Protein abundance in IFN-beta-stimulated human HEK293 cells [1-231 of 2550]

Wild-type human HEK293 cells, an embryonic kidney-derived line, were treated with interferon-beta for 24 hours and their whole-cell proteome was measured by label-free mass spectrometry. Interferon-beta signals through the JAK-STAT pathway to switch on hundreds of interferon-stimulated genes. These cells were the parental control for prefoldin knockout lines.

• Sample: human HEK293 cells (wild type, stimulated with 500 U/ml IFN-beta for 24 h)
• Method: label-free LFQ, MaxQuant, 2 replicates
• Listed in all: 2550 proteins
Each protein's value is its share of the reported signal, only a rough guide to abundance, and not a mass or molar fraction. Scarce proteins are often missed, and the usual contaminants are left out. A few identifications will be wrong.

1. H2BC21/H2BC3/H2BC17/…  7.4%
2. H4C1  5.5%
3. H2AX/H2AC1/H2AC21  2.6%
4. EEF1A1/EEF1A1P5  2.6%
5. H1-2  2%
6. HSP90AB1  1.8%
7. HSPA1B/HSPA1A  1.4%
8. RPS27A/UBA52/UBB/…  1.3%
9. GAPDH  1.2%
10. H2BC13/H2BC14/H2BC15/…  1.1%
11. MIF  1.1%
12. ENO1  0.93%
13. TUBB  0.68%
14. CKB  0.67%
15. VIM  0.63%
16. PKM  0.63%
17. PFN1  0.59%
18. YWHAE  0.54%
19. HSPA8  0.47%
20. PLOD2  0.46%
21. HNRNPA2B1  0.42%
22. LDHB  0.42%
23. PPIA  0.42%
24. RAN  0.38%
25. TPI1  0.37%
26. HSPD1  0.36%
27. HNRNPK  0.35%
28. CCT3  0.35%
29. HSP90AA1  0.33%
30. RPSA  0.33%
31. PTMA  0.32%
32. ATP5F1A  0.32%
33. SLC25A6  0.31%
34. RPLP2  0.31%
35. ATP5F1B  0.3%
36. HNRNPU  0.29%
37. CFL1  0.29%
38. EIF4A1  0.29%
39. SEC22B  0.28%
40. RPLP1  0.27%
41. PRDX1  0.27%
42. EEF2  0.27%
43. ALDOA  0.25%
44. NCL  0.24%
45. HNRNPA1/HNRNPA1L2  0.23%
46. C1QBP  0.23%
47. MDH2  0.22%
48. PCBP1  0.22%
49. LDHA  0.21%
50. HSPE1  0.21%
51. RPS11  0.21%
52. ACTC1/ACTG2/ACTA1/…  0.2%
53. RPLP0/RPLP0P6  0.2%
54. AASDHPPT  0.19%
55. PCBP2  0.19%
56. RPS23  0.19%
57. EIF5A/EIF5AL1  0.19%
58. NME2/NME2P1  0.19%
59. CCT2  0.19%
60. PGK1  0.19%
61. RPS20  0.19%
62. EEF1G  0.19%
63. NONO  0.19%
64. RPS12  0.18%
65. HNRNPD  0.18%
66. TUBB8/TUBB8B  0.18%
67. HNRNPC  0.18%
68. RPL14  0.18%
69. RPL4  0.18%
70. RPL11  0.18%
71. RPS16  0.17%
72. RACK1  0.17%
73. NPM1  0.17%
74. RPS28  0.17%
75. RPL23A  0.16%
76. RPS3A  0.16%
77. PRDX2  0.16%
78. RPL6  0.16%
79. HNRNPH1  0.16%
80. HSP90B1  0.16%
81. RPL18  0.15%
82. KPNA2  0.15%
83. RPL12  0.15%
84. GSTP1  0.15%
85. RPS25  0.14%
86. RSPRY1  0.14%
87. VCP  0.14%
88. PGAM1  0.14%
89. HSPA9  0.14%
90. FLNA  0.14%
91. UBA1  0.14%
92. RPS2  0.14%
93. PARP1  0.14%
94. RPS8  0.14%
95. RPS3  0.14%
96. CCT8  0.13%
97. ARHGDIA  0.13%
98. RPL22  0.13%
99. DDX39B  0.13%
100. TXN  0.13%
101. HNRNPA0  0.13%
102. UCHL1  0.13%
103. RPL30  0.13%
104. TAGLN2  0.13%
105. SET/SETSIP  0.13%
106. ANXA2/ANXA2P2  0.13%
107. RPS4X  0.13%
108. XRCC6  0.13%
109. RPS10  0.13%
110. SFPQ  0.13%
111. CCT4  0.13%
112. RPL19  0.13%
113. RPS15A  0.13%
114. FASN  0.13%
115. PPM1G  0.13%
116. HSPA5  0.13%
117. MACROH2A1  0.12%
118. PHB1  0.12%
119. RPL7A  0.12%
120. GPI  0.12%
121. DDX5  0.12%
122. MYH9  0.12%
123. YBX1  0.12%
124. RPS7  0.12%
125. HNRNPM  0.12%
126. RPS6  0.12%
127. RPL27A  0.12%
128. TCP1  0.12%
129. PHB2  0.12%
130. SOD1  0.12%
131. RBMX/RBMXL1/RBMXL2  0.12%
132. HNRNPA3  0.12%
133. H2AZ2/H2AZ1  0.12%
134. CCT5  0.11%
135. RPL5  0.11%
136. PEBP1  0.11%
137. ACTN4  0.11%
138. NME1  0.11%
139. PPP2R1A  0.11%
140. ILF3  0.11%
141. RPS14  0.11%
142. ILF2  0.11%
143. PARK7  0.11%
144. SERBP1  0.11%
145. HMGB1  0.11%
146. RPL15  0.11%
147. PPIB  0.11%
148. CLTC  0.11%
149. RPL3  0.11%
150. RPL8  0.11%
151. CALR  0.11%
152. KPNB1  0.11%
153. RPS13  0.11%
154. RPL31  0.11%
155. RPS26/RPS26P11  0.1%
156. PCNA  0.1%
157. VDAC2  0.1%
158. PRDX6  0.1%
159. RPS9  0.1%
160. CALM3/CALM2/CALM1  0.1%
161. SRSF3  0.1%
162. RPL10A  0.1%
163. SYNCRIP  0.1%
164. YWHAZ  0.1%
165. RNF213  0.1%
166. RPL7  0.1%
167. PDIA3  0.1%
168. CCT7  0.1%
169. VDAC1  0.099%
170. LRRC59  0.098%
171. CCT6A  0.098%
172. RPS19  0.098%
173. GDI2  0.098%
174. PRDX3  0.098%
175. CAP1  0.097%
176. ACLY  0.097%
177. YWHAQ  0.097%
178. ALYREF  0.096%
179. SLC25A5  0.096%
180. SRP14  0.095%
181. PTGES3  0.095%
182. RPL27  0.094%
183. PHGDH  0.093%
184. RPL13  0.093%
185. RPL21  0.092%
186. GLO1  0.091%
187. PTBP1  0.091%
188. NACA  0.089%
189. RPL10  0.089%
190. RPL23  0.089%
191. RPL35A  0.086%
192. P4HB  0.086%
193. CLIC1  0.086%
194. LMNB1  0.086%
195. TKT  0.086%
196. RPL17  0.086%
197. RANBP1  0.086%
198. RPS18  0.085%
199. RPS5  0.084%
200. MDH1  0.084%
201. HINT1  0.084%
202. STMN1  0.083%
203. PDIA6  0.083%
204. RPL38  0.083%
205. PRP4K  0.082%
206. U2AF2  0.082%
207. PA2G4  0.082%
208. SHMT2  0.081%
209. EZR  0.081%
210. EEF1D  0.081%
211. MATR3  0.081%
212. XRCC5  0.081%
213. RHOA  0.08%
214. DHX9  0.08%
215. RPL34  0.08%
216. MYL6  0.079%
217. SRSF1  0.079%
218. SNRPD1  0.079%
219. KHSRP  0.078%
220. RPL18A  0.078%
221. HNRNPL  0.077%
222. H1-10  0.076%
223. TUFM  0.076%
224. ANP32A  0.075%
225. PDIA4  0.075%
226. IGF2BP1  0.074%
227. PLS3  0.074%
228. EPPK1  0.073%
229. RPL24  0.072%
230. RAB1B/RAB1A/RAB1C  0.072%
231. CANX  0.072%

Histones, translation elongation factor 1-alpha, HSP90, HSP70 and glycolytic enzymes such as GAPDH, enolase and pyruvate kinase lead the list, as expected for a fast-growing cultured line. Brain-type creatine kinase and vimentin sit high, which matches the partly neuronal, mesenchymal-like character of HEK293 cells.